Title: Pro-Ala

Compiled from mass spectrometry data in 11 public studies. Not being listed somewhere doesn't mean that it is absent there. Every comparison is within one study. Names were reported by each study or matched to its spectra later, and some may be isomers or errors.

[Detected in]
- head (Drosophila melanogaster)	1 study
- cultured cells (Eggerthella lenta)	1 study
- cultured cells (Fusobacterium nucleatum)	1 study
- liver (Homo sapiens)	1 study
- jejunum lumen (Homo sapiens)	1 study
- intestinal lumen (Homo sapiens)	1 study
- stool (Homo sapiens)	1 study
- A549 cells (Homo sapiens)	1 study
- A549 cells (Homo sapiens with Rickettsia parkeri)	1 study
- urine (Homo sapiens)	1 study
- cecal contents (Mus musculus)	1 study
- cecal contents (Mus musculus with Eggerthella lenta)	1 study
- large intestine contents (Mus musculus)	1 study
- large intestine contents (Mus musculus with Eggerthella lenta)	1 study
- small intestine contents (Mus musculus)	1 study
- small intestine contents (Mus musculus with Eggerthella lenta)	1 study
- cerebral cortex (Mus musculus)	1 study
- CD8+ T cells (Mus musculus)	1 study

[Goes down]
- Pgd knockout vs Pgd flox/flox control [activated splenic CD8+ T cells from mice, cultured 24 h with anti-CD3, anti-CD28 and IL-2]: 2.8-fold (n=3)
- 48 h vs 6 h of growth in Mega-R medium [anaerobic liquid cultures of Eggerthella lenta (cells and medium)]: 1.8-fold (n=3)

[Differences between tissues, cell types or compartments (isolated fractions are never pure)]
- cerebellum vs cerebral cortex, both 16 weeks old [Mus musculus]: 2-fold lower (n=16)